# Os07g0503500, Glycosyltransferase in Oryza sativa

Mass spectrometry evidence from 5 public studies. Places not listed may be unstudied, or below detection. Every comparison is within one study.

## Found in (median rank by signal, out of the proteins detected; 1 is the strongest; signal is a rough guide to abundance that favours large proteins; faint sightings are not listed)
- leaf | rank 2300 of 7500 (3 studies, 2100 to 4000)
- shoot | rank 2200 of 4300 (1 study)
- shoot (Oryza sativa with Rhizoctonia solani) | rank 2300 of 4300 (1 study)
- seedling | rank 2600 of 4200 (1 study)

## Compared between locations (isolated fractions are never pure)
- Oryza sativa | seed vs leaf | 1.5x lower (n=3)